# Golgi reassembly stacking protein 2 (GORASP2) in Equus caballus [ENSECAP00000011471]

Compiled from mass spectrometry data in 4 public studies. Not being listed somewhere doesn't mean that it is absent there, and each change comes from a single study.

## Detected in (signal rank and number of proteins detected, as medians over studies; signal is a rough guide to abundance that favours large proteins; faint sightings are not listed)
* myofibroblasts  #990 of 3200 (1 study)
* superficial digital flexor tendon  #1200 of 4600 (1 study)
* common digital extensor tendon  #1400 of 3800 (1 study)
* right atrium  #1600 of 4800 (1 study)
* articular cartilage  #1300 of 3000 (1 study)
* left ventricle  #1700 of 4500 (1 study)
* deep digital flexor tendon  #1600 of 3900 (1 study)
* left atrium  #1700 of 4500 (1 study)
* right ventricle  #1800 of 4600 (1 study)